Title: Serpin 38F, isoform A (Spn38F), Drosophila melanogaster

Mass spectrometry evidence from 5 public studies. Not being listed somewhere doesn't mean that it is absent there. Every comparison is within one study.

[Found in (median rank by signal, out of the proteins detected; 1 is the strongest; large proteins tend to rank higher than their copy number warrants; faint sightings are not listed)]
whole body: no. 190 of 4300 (2 studies, 110 to 270)
testis: no. 1400 of 5700 (1 study)
head: no. 3700 of 5300 (1 study)

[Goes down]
P. entomophila infection (6 h) vs uninfected [dissected guts of adult male Drosophila melanogaster]: 3.5x (n=5)
P. entomophila infection (16 h) vs uninfected [dissected guts of adult male Drosophila melanogaster]: 3.5x (n=5)